## GRHPR – Glyoxylate and hydroxypyruvate reductase in Oryctolagus cuniculus [G1SS85]

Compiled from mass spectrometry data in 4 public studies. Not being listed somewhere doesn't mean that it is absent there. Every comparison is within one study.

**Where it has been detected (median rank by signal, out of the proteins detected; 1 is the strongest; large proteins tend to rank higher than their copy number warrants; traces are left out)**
- liver: #260 of 800 (2 studies, 250 to 260)
- liver (Oryctolagus cuniculus with Rabbit haemorrhagic disease virus): #340 of 1200 (1 study)
- heart left ventricle: #940 of 4300 (1 study)